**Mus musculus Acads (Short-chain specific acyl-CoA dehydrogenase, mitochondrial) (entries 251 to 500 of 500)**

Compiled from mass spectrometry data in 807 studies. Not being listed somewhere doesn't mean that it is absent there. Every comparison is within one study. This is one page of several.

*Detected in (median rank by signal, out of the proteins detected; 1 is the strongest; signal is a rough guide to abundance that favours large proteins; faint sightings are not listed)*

• thalamus — no. 2000 of 8800 (1 study)
• mammary xenograft tumor (Homo sapiens with Mus musculus) — no. 2000 of 8100 (1 study)
• Ba/F3 cells — no. 1500 of 4900 (3 studies, 1100 to 1600)
• forepaw — no. 1300 of 3500 (1 study)
• immortalized bone marrow-derived macrophages — no. 1400 of 4400 (5 studies, 900 to 1600)
• middle cerebral artery — no. 720 of 1100 (1 study)
• pancreatic cancer cells — no. 1900 of 7100 (1 study)
• retinal progenitor cells — no. 1500 of 4700 (1 study)
• cortex — no. 1700 of 5400 (2 studies, 930 to 2400)
• cardiac endothelial cells — no. 1000 of 2100 (1 study)
• Th17 cells — no. 1500 of 4600 (2 studies, 940 to 2100)
• cecal submucosal edema — no. 1000 of 2100 (1 study)
• liver sinusoidal endothelial cells — no. 1800 of 6500 (1 study)
• granulosa cells — no. 1300 of 3200 (1 study)
• hippocampal neurons — no. 2000 of 7300 (2 studies, 1100 to 2800)
• morula — no. 1500 of 4300 (2 studies, 1200 to 1900)
• 8-cell embryo — no. 1500 of 3900 (2 studies, 1000 to 1900)
• 3T3-L1 adipocytes — no. 1300 of 3000 (1 study)
• lung tumor-derived cells — no. 1000 of 1800 (1 study)
• lens — no. 1300 of 3200 (1 study)
• kidney abscess (Mus musculus with Staphylococcus aureus) — no. 1100 of 2100 (1 study)
• NSC-34 cells — no. 1900 of 6300 (1 study)
• nucleus accumbens — no. 1800 of 5400 (1 study)
• CLU177 cells — no. 1500 of 4100 (1 study)
• 1-cell embryo — no. 1200 of 2500 (1 study)
• bone marrow neutrophils — no. 1500 of 4000 (3 studies, 900 to 1800)
• Hoxb8-derived neutrophils — no. 1500 of 3900 (1 study)
• J774A.1 cells — no. 1900 of 5900 (1 study)
• lung neutrophils — no. 1500 of 4000 (2 studies, 1400 to 1600)
• cerebellum — no. 1800 of 5500 (9 studies, middle half 1400 to 2300)
• sperm — no. 1600 of 4200 (3 studies, 830 to 1900)
• cochlea — no. 950 of 1500 (1 study)
• splenic CD4+ T cells — no. 1100 of 1700 (1 study)
• 2-cell embryo — no. 1200 of 2200 (1 study)
• dentate gyrus — no. 1800 of 4700 (1 study)
• urine — no. 1200 of 2000 (1 study)
• cortical thymic epithelial cells — no. 1400 of 2900 (1 study)
• cecal contents (microbial community with Mus musculus) — no. 1100 of 1800 (1 study)
• activated T cells — no. 1300 of 2300 (1 study)
• hypothalamus — no. 2200 of 6300 (5 studies, 1000 to 2800)
• 4-cell embryo — no. 1600 of 3600 (2 studies, 1100 to 2200)
• MPC3 cells — no. 1400 of 2500 (1 study)
• synovial fluid cells — no. 1600 of 3100 (1 study)
• neocortex — no. 2000 of 5100 (1 study)
• MII oocytes — no. 2100 of 5200 (3 studies, 1200 to 2200)
• spermatocytes — no. 2500 of 7000 (1 study)
• mixed forebrain culture — no. 1700 of 3300 (1 study)
• Pfa1 embryonic fibroblasts — no. 1600 of 2800 (1 study)
• saliva — no. 1600 of 2700 (1 study)
• late 2-cell embryo — no. 2200 of 5200 (2 studies, 2100 to 2300)
• pancreatic ductal adenocarcinoma xenograft (Homo sapiens with Mus musculus) — no. 1600 of 2800 (1 study)
• late 1-cell embryo — no. 2300 of 5200 (2 studies, 2200 to 2300)
• brain — no. 2300 of 5600 (33 studies, middle half 1800 to 2800)
• prefrontal cortex — no. 2500 of 6200 (3 studies, 2200 to 2900)
• neural retina — no. 2600 of 6200 (2 studies, 2300 to 2800)
• spinal cord — no. 1900 of 3500 (3 studies, 1500 to 2100)
• hippocampus — no. 2400 of 5000 (27 studies, middle half 2000 to 2600)
• corpus callosum — no. 2400 of 5100 (2 studies, 2100 to 2700)
• striatum — no. 2600 of 5700 (7 studies, 940 to 4400)
• reticulocytes — no. 1800 of 2700 (1 study)
• GT1-7 cells — no. 2200 of 4200 (1 study)
• RAW264.7 cells (Mus musculus with Streptococcus suis) — no. 1800 of 2800 (1 study)
• brainstem — no. 2000 of 3300 (1 study)
• oocytes and preimplantation embryos — no. 1800 of 2600 (1 study)
• cerebral cortex — no. 2900 of 6600 (9 studies, middle half 2500 to 3000)
• cortical neurons — no. 2700 of 5500 (7 studies, 1600 to 3900)
• cerebrospinal fluid — no. 1900 of 2800 (1 study)
• cortical neurons (Mus musculus with West Nile virus) — no. 2600 of 4800 (1 study)
• MH22a cells — no. 2900 of 6300 (1 study)
• olfactory bulb — no. 2300 of 3600 (3 studies, 820 to 2400)
• induced regulatory T cells — no. 2400 of 3800 (1 study)
• round spermatids — no. 3200 of 6100 (2 studies, 2700 to 3800)
• retina — no. 3300 of 6100 (5 studies, 2100 to 3500)
• forebrain excitatory neurons — no. 3100 of 4700 (1 study)
• primary neurons — no. 6100 of 9200 (1 study)

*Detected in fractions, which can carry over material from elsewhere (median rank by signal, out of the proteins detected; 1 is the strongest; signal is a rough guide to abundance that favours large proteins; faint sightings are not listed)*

• brown adipose tissue, mitochondria — no. 34 of 1100 (7 studies, 20 to 64)
• kidney, mitochondria — no. 43 of 1100 (2 studies, 37 to 49)
• heart, decellularized extracellular matrix — no. 75 of 2600 (1 study)
• liver, cytoplasm — no. 120 of 6600 (1 study)
• kidney, nuclear extract — no. 140 of 7200 (1 study)
• liver, nuclear extract — no. 130 of 6500 (1 study)
• brown adipocytes, mitochondria — no. 95 of 3200 (1 study)
• heart left ventricle, soluble fraction — no. 100 of 3800 (1 study)
• liver, mitochondria — no. 71 of 1600 (9 studies, middle half 48 to 140)
• kidney tubular epithelial cells, mitochondria — no. 73 of 1400 (1 study)
• kidney, extracted fraction — no. 120 of 2300 (1 study)
• heart, mitochondria — no. 84 of 990 (14 studies, middle half 66 to 130)
• heart, membranes — no. 170 of 3800 (2 studies, 170 to 180)
• bone marrow, membranes — no. 280 of 8500 (1 study)
• small intestinal epithelial cells, membranes — no. 250 of 6400 (1 study)
• skeletal muscle, mitochondria — no. 96 of 800 (2 studies, 93 to 100)
• primary hepatocytes, insoluble fraction — no. 190 of 2200 (1 study)
• liver, membranes — no. 250 of 3500 (1 study)
• liver, extracellular matrix — no. 250 of 2800 (1 study)
• gastrocnemius muscle, soluble fraction — no. 330 of 4300 (1 study)
• brain and spinal cord, myelin — no. 380 of 4400 (1 study)
• skeletal muscle, soluble fraction — no. 320 of 3100 (1 study)
• mesothelial cells, membranes — no. 480 of 6000 (1 study)
• skeletal muscle, cytosol — no. 240 of 1500 (1 study)
• gonadal white adipocytes, culture medium — no. 590 of 6900 (1 study)
• brain microvessels, microvascular fragments — no. 710 of 9100 (1 study)
• lung, nuclear extract — no. 640 of 7400 (1 study)
• embryonic fibroblasts, membranes — no. 510 of 3700 (1 study)
• hepatic stellate cells, membranes — no. 610 of 3900 (1 study)
• splenic dendritic cells, intracellular compartment — no. 400 of 1500 (1 study)
• liver, nucleus — no. 560 of 2800 (1 study)
• brain, mitochondria — no. 630 of 3100 (1 study)
• C2C12 cells, cytoplasm — no. 1100 of 6900 (1 study)
• pancreas, soluble fraction — no. 810 of 4000 (1 study)
• liver, post-nuclear supernatant — no. 820 of 3800 (1 study)
• primary myoblasts, cytoplasm — no. 920 of 3800 (1 study)
• small intestinal epithelial cells, cytosol — no. 1300 of 4900 (1 study)
• hippocampus, synaptosomes — no. 2100 of 8100 (1 study)
• cerebral cortex, synaptoneurosomes — no. 2300 of 8600 (1 study)
• cerebral cortex, synaptosomes — no. 2400 of 8100 (1 study)

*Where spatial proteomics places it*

• mitochondrion — cortical neurons, primary neurons, kidney, liver, tibialis anterior muscle, E14TG2a cells

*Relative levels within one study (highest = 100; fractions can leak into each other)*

• right ventricle 100, left ventricle 85, right atrium 30, left atrium 26
• kidney 100, liver 81, brain 30
• kidney 100, lung 12, thymus 7, spleen 4
• blastocyst 100, morula 66, 8-cell embryo 60, MII oocytes 50, down to late 2-cell embryo 45
• kidney 100, liver 87, brain 14
• heart 100, kidney 34, skeletal muscle 25, large intestine 24, down to brain 2
• sciatic nerve 100, paw skin 59, dorsal root ganglion 58, dorsal spinal cord 36
• fractions of 4T1 cells: blebbisomes 100, 2800 g pellet 30, motile vesicles 22, large extracellular vesicles 14, down to small extracellular vesicles 1

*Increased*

• secreted proteins in concentrated culture supernatant of mouse 9091 pancreatic cancer cells | trametinib plus nintedanib (7 days) vs untreated | quantified only in 9091 day 7 (n=3)
• mouse Ba/F3 cells expressing FLT3-ITD with the insertion in the juxtamembrane domain | quizartinib (24 h) vs untreated | 1.6× (n=4)
• mouse Ba/F3 cells expressing FLT3-ITD with the insertion in the tyrosine kinase domain | quizartinib (24 h) vs untreated | 1.5× (n=4)
• biceps femoris muscle of young mice | voluntary wheel running vs sedentary, female mice at ZT16 | 1.8× (n=3)
• blastocysts from C57BL/6J female x PWK/PhJ male mice, cultured in vitro from 8-cell embryos vs full-grown oocytes of C57BL/6J female mice | blastocyst vs full-grown oocyte | 2.4× (n=2)
• bone marrow-derived macrophages from C57BL/6 mice differentiated in culture with M-CSF | PGN4.9 nanoadjuvant vs no nanoadjuvant, in IL-4-polarised macrophages | 2.1× (n=3)
• brown adipose tissue of mice | 12 weeks high-fat diet vs chow diet, in wild type | 1.4× (n=4)
• cerebellum of adult mice | insulin glargine vs vehicle, in Atm knockout | 1.5× (n=3)
• corpus callosum of mice | lysolecithin lesion at 7 dpi vs no injection | 1.6× (n=4)
• corpus callosum of mice | lysolecithin lesion at 14 dpi vs no injection | 1.9× (n=5)
• mouse embryonic fibroblasts and early iPSC colonies during reprogramming with Yamanaka factors | CYLD-deficient vs wild-type, day 3 of reprogramming | 1.9× (n=3)
• mouse embryonic fibroblasts and early iPSC colonies during reprogramming with Yamanaka factors | CYLD-deficient vs wild-type, day 4 of reprogramming | 1.8× (n=3)
• 46C mouse embryonic stem cells | 2i + LIF medium vs serum + LIF medium | 1.7× (n=2)
• mouse HL-1 cardiomyocyte cells | hypoxia (10% O2) 48 h vs normoxia | 2.1× (n=3)
• mini-gut organoids grown from mouse Lgr5+ intestinal stem cells in Matrigel | differentiated enterocyte-like state (Wnt inhibition with IWP-2) vs crypt-like state (Wnt stimulation with CHIR99021) | 1.6× (n=3)
• mini-gut organoids grown in Matrigel from mouse Lgr5+ intestinal stem cells | differentiated (Wnt inhibition, IWP-2) vs crypt-like (Wnt stimulation, CHIR99021) | 1.6× (n=3)
• kidney of C57BL/6J mice | 4 weeks vs 1 week of age | 2.3× (n=10)
• liver of male C57BL/6 mice | NPLC0393 vs no NPLC0393, both with CCl4 | 1.4× (n=3)
• liver tissue of adult male C57BL/6N mice on a high-fat diet | IMT vs vehicle, both on a high-fat diet | 1.5× (n=3)
• ultrapure mitochondria isolated from liver of adult male C57BL/6N mice on a chow diet | IMT vs vehicle, both on a chow diet | 1.5× (n=3)
• liver of female Lal-/- (lysosomal acid lipase-deficient) mice | lanifibranor (30 mg/kg, 21 days) vs vehicle | 1.8× (n=4)
• lung tissue of mice | bleomycin vs saline, in Vcan heterozygous mice | 1.9× (n=3)
• oocyte-like cells (mini-oocytes) induced in culture from mouse embryonic stem cells vs fully grown oocytes collected from ovaries of mice | 4F mini-oocytes (day 21) vs in vivo fully grown oocytes | 1.7× (n=3)
• oocyte-like cells (mini-oocytes) induced in culture from mouse embryonic stem cells vs fully grown oocytes collected from ovaries of mice | 8F mini-oocytes (day 21) vs in vivo fully grown oocytes | 2.6× (n=3)
• primary hepatocytes isolated from liver of adult male C57BL/6NTac mice and 2D-cultured vs liver of adult male C57BL/6NTac mice | 24 h 2D culture of primary hepatocytes vs whole liver | 3× (n=8)
• quadriceps muscle of young mice | voluntary wheel running vs sedentary, female mice at ZT16 | 1.5× (n=3)
• sorted blood reticulocytes of mice | Ube2h conditional knockout (Vav1-Cre) vs wild type | 1.3× (n=3)
• subcutaneous white adipose tissue of male C57BL/6J mice | cold (5 °C) vs thermoneutral (30 °C), 3 weeks | 3.3× (n=5)
• testis of 11-month-old male mice | human aromatase overexpression (AROM+) vs wild type | 1.7× (n=3)
• testis of six-week-old male C57 mice | NHWD870 (4 mg/kg, 3 weeks) vs untreated | 1.3× (n=3)
• in vitro polarised CD4+ T cells from spleen and lymph nodes of mice | HDAC1 knockout vs wild type, under classical Th2 polarisation | 1.3× (n=4)
• white adipose tissue of mice | 5% protein vs 20% protein diet, both high-carbohydrate, wild type | 2.2× (n=4)

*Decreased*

• 3T3-L1 adipocytes differentiated in culture | Lactobacillus reuteri lysate vs untreated, day 8 of differentiation | 2.5× (n=4)
• primary B cells from mouse lymph nodes, activated in culture | LPS + IL-4 stimulation vs naive | 1.7× (n=3)
• primary B cells from mouse lymph nodes | activated vs naive | 1.6× (n=3)
• CD19+ B cells sorted from lymph nodes of adult C57BL/6 mice | LPS and IL-4 (24 h) vs naive | 1.5× (n=3)
• B cells purified from lymph nodes of adult C57BL/6 mice | anti-CD40 + IL-4 (40 h) vs naive | 1.7× (n=3)
• B cells purified from lymph nodes of adult C57BL/6 mice | anti-IgM (40 h) vs naive | 1.7× (n=3)
• B cells purified from lymph nodes of adult C57BL/6 mice | anti-IgM + anti-CD40 (40 h) vs naive | 2× (n=3)
• B cells purified from lymph nodes of adult C57BL/6 mice | anti-IgM + anti-CD40 + IL-4 (40 h) vs naive | 1.7× (n=3)
• B cells purified from lymph nodes of adult C57BL/6 mice | anti-IgM + IL-4 (40 h) vs naive | 1.6× (n=3)
• primary CD4+ T cells from mice transduced with a Foxk1 vector vs primary CD4+ T cells from mice transduced with an empty vector | FOXK1 overexpression vs empty vector, both activated with CD3/CD28 for 24 h | 1.5× (n=4)
• primary CD4+ T cells from mice transduced with a Foxk1 vector vs primary CD4+ T cells from mice transduced with an empty vector | FOXK1 overexpression vs empty vector, both activated with CD3/CD28 for 48 h | 1.6× (n=4)
• CD8+ T cells from wild-type mice | CD3/CD28 stimulation for 48 h vs not stimulated, Foxk1 knockout | 2.9× (n=4)
• EpCAM+ colonic epithelial cells sorted from distal colon of C57BL/6 mice | wild-type C. rodentium-attached cells (6 dpi) vs uninfected | 1.9× (n=3)
• EpCAM+ colonic epithelial cells sorted from distal colon of C57BL/6 mice | CRM12 C. rodentium-attached cells (6 dpi) vs uninfected | 1.7× (n=3)
• in vitro activated cytotoxic T lymphocytes from mouse, maintained in IL-2 | Usp30 knockout vs wild type, IL-2 maintained | 3.1× (n=4)
• in vitro activated cytotoxic T lymphocytes from mouse, maintained in IL-2 | Usp30 knockout vs wild type, both restimulated with anti-CD3 for 4.5 h | 2.7× (n=4)
• in vitro activated cytotoxic T lymphocytes from mouse, maintained in IL-2 | Usp30 knockout vs wild type, both restimulated with anti-CD3 for 4.5 h plus cycloheximide | 3.2× (n=4)
• mouse embryonic stem cells (E14TG2a) differentiated towards epiblast-like cells | 48 h of epiblast-like cell induction vs untreated | 2.3× (n=4)
• mouse embryonic stem cells (E14TG2a) differentiated towards epiblast-like cells | 72 h of epiblast-like cell induction vs untreated | 2.6× (n=4)
• mouse E14Tg2a embryonic stem cells | serum/LIF steady state vs 2iL ground state | 2.4× (n=3)
• mouse E14Tg2a embryonic stem cells | epiblast-like stem cells (72 h) vs 2iL ground state | 1.9× (n=3)
• mouse E14Tg2a embryonic stem cells | 2iL to serum/LIF for 3 days vs 2iL | 1.8× (n=3)
• mouse E14Tg2a embryonic stem cells | 2iL to serum/LIF for 7 days vs 2iL | 2.1× (n=3)
• female 1.8 XX mouse embryonic stem cells | XO vs XX wild type | 1.9× (n=6)
• epiblast-like cells differentiated for 48 h from mouse J1 embryonic stem cells vs naive mouse J1 embryonic stem cells cultured in 2i/LIF | epiblast-like cells (48 h differentiation) vs naive embryonic stem cells, both wild type | 2.6× (n=3)
• epididymal visceral white adipose tissue of mice | 8 weeks high-fat diet vs 8 weeks regular chow | 3.1× (n=5)
• epididymal visceral white adipose tissue of mice | 4 weeks high-fat diet then 4 weeks chow vs 8 weeks regular chow | 3.4× (n=5)
• mouse embryonic stem cell-derived gastruloids | 48 h vs 0 h | 1.9× (n=3)
• mouse embryonic stem cell-derived gastruloids | 72 h vs 0 h | 2.2× (n=3)
• mouse embryonic stem cell-derived gastruloids | 96 h vs 0 h | 2× (n=3)
• mouse embryonic stem cell-derived gastruloids | 120 h vs 0 h | 1.7× (n=3)
• hearts of 26-day-old Bud23 fl/fl mice | Bud23 knockout (Mck-Cre) vs Cre-negative littermate control | 1.8× (n=3)
• heart tissue of mice | heterozygous Chchd10 mutant knock-in vs wild type | 1.7× (n=4)
• Percoll-purified mitochondria from hearts of mice | Mterf4 knockout vs control | 1.7× (n=4)
• Percoll-purified mitochondria from hearts of mice | Lrpprc knockout vs control | 1.6× (n=3)
• heart tissue of mice | Barth syndrome model vs wild type, both given solvent | 2× (n=3)
• NP-40 soluble fraction of left ventricles of 14-17 week old mice | Rbm20 R636Q knock-in vs wild type | 1.3× (n=6)
• immortalized bone-marrow-derived macrophages from mice | Pam3CSK4 (100 ng/mL, 6 h) vs untreated | 2.1× (n=3)
• immortalized bone-marrow-derived macrophages from mice | extracellular Kdo2-lipid A (1 ng/mL, 24 h) vs untreated | 2.1× (n=3)
• immortalized bone-marrow-derived macrophages from mice | Pam3CSK4 priming then transfected Kdo2-lipid A vs untreated | 1.8× (n=3)
• immortalized bone-marrow-derived macrophages from mice | Pam3CSK4 priming then transfected lipid IVa vs untreated | 3.8× (n=3)
• immortalized mouse macrophages (wild type) | LPS (6 h) vs untreated | 1.7× (n=3)
• immortalized mouse macrophages (wild type) | LPS (24 h) vs untreated | 1.7× (n=3)
• immortalized mouse macrophages with CRISPR MARCKS knockout | LPS (6 h) vs untreated, in MARCKS knockout cells | 1.6× (n=3)
• immortalized mouse macrophages with CRISPR MARCKS knockout | LPS (24 h) vs untreated, in MARCKS knockout cells | 1.8× (n=3)
• intestinal epithelial cells isolated from the colon of mice | wild-type Citrobacter rodentium infection vs uninfected | 1.4× (n=2)
• kidney of adult mice | unilateral ureteral obstruction vs sham operation | 5.5× (n=5)
• whole lenses of postnatal day 1 C57BL/6J mice vs whole lenses of embryonic day 15.5 C57BL/6J mice | postnatal day 1 vs embryonic day 15.5, wild type | 1.3× (n=3)
• liver of BALB/c nude mice | SEKI melanoma xenograft cachexia vs tumour-free controls, females | 1.3× (n=2)
• liver of 1-year-old mice | Fbxl4 knockout vs wild type | 1.7× (n=3)
• liver of male C57BL/6 mice | CCl4 vs olive oil control | 1.4× (n=3)
• liver of LAP-tTA/tetO-MYC mice | MYC-driven hepatocellular carcinoma (MYC on) vs normal liver (MYC off) | 2.3× (n=9)
• liver of adult C57BL/6 mice | NRF1 knockout vs control | 1.7× (n=12)
• livers of adult female mice after 24 h fasting | hepatocyte Tsc1 knockout with RagA GTP vs wild type | 1.6× (n=4)
• mouse MBEC4 brain microvascular endothelial cells | low arginine vs normal arginine medium, both with DMSO | 1.5× (n=3)
• naive CD4+ T cells purified from spleens of mice | 24 h activation with anti-CD3/CD28 vs resting, young mice | 1.7× (n=3)
• mouse NIH-3T3 fibroblasts | valinomycin vs vehicle | quantified only in DMSO control (n=3)
• oocytes isolated from mouse ovaries | postnatal day 5 vs day 2 | 1.7× (n=6)
• right ventricle of mice | Pkp2 conditional knockout vs control | 1.8× (n=5)

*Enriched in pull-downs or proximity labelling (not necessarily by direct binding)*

• streptavidin pull-downs of mitochondrial proximity-labeled proteins from dissociated kidney cells of healthy C57BL/6 mice | photocatalyst CAT-S labeling vs no-catalyst control | 3.2× (n=3)
• ChIP pull-downs of crosslinked chromatin from mouse liver | TRF2 ChIP vs IgG ChIP | 3.3× (n=4)
• streptavidin pull-downs from mouse N2a cells stably expressing myc-APEX2-CCNF | APEX2-CCNF biotinylation with biotin-phenol vs without biotin-phenol | 2.3× (n=3)
• antibody-guided proximity-labeling pull-downs from mouse RAW264.7 macrophage cells | SSBP1 antibody vs PABPC1 antibody | 3.2× (n=3)
• streptavidin pull-downs of biotinylated proteins from mouse RAW264.7 macrophage cells expressing TurboID | TurboID-TTP pull-down vs TurboID alone, both after epoxomicin for 4 h | 3.7× (n=3)

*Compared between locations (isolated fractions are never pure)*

• extracellular vesicles from mouse 4T1 breast cancer cells | MoVes vs small EVs | 22× higher (n=3)
• Mus musculus | abscess interface vs cortex, 10 days post infection | 8.7× lower (n=2)
• Mus musculus | brain capillary fraction vs whole brain lysate | 3.7× higher (n=4)
• Mus musculus | isolated brain endothelial cells vs full brain tissue | 4.4× higher (n=4)
• Mus musculus | cerebellum vs frontal cortex | 2× higher (n=8)
• Mus musculus | GFP-positive interneurons vs GFP-negative cells, both sham | 3.2× lower (n=6)
• Mus musculus | cTECs vs mTECs | 1.4× lower (n=3)
• Mus musculus | dorsal spinal cord vs dorsal root ganglia | 1.6× lower (n=6)
• FACS-sorted cells from mouse embryonic stem cell-derived gastruloids | BFP-positive vs reporter-negative cells | 1.9× higher (n=3)
• FACS-sorted cells from mouse embryonic stem cell-derived gastruloids | RFP-positive vs reporter-negative cells | 1.7× higher (n=3)
• Mus musculus | kidney vs brain | 3.3× higher (n=2)
• Mus musculus | kidney vs brain | 6.9× higher (n=2)
• Mus musculus | abscess vs cortex, 4 days post infection | 5.3× lower (n=3)
• Mus musculus | abscess vs cortex, 10 days post infection | 8.3× lower (n=2)
• heart tissue of mice | left atrium vs left ventricle | 3.3× lower (n=3)
• Mus musculus | liver vs brain | 2.7× higher (n=2)
• Mus musculus liver | pericentric heterochromatin vs whole nuclei, liver | 220× lower (n=3)
• Mus musculus | liver vs brain | 6.1× higher (n=2)
• Mus musculus | lung vs kidney | 9.6× lower (n=3)
• Mus musculus nuclear extract | lung vs liver, ZT7 | 3.2× lower (n=3)
• Mus musculus nuclear extract | lung vs liver, ZT10 | 12× lower (n=3)
• Mus musculus | mesangial cells vs endothelial cells | 1.5× higher (n=5)
• mouse neural stem cells | nucleus vs whole cell input | 1.5× lower (n=4)
• Mus musculus | sorted mast cells vs total peritoneal exudate cells | 2× higher (n=6)
• Mus musculus | pDC vs cDC1 | 1.8× higher (n=4)
• Mus musculus | pDC vs cDC2 | 1.7× higher (n=4)
• heart tissue of mice | right atrium vs right ventricle | 3.2× lower (n=3)
• Mus musculus | epithelial cell-enriched fraction vs whole jejunum tissue | 1.7× higher (n=9)
• Mus musculus T-cell blasts | TIS vs parental cell lysate | quantified only in CD8 T cells (n=3)
• Mus musculus T-cell blasts | exosomes vs parental cell lysate | 1.6× lower (n=3)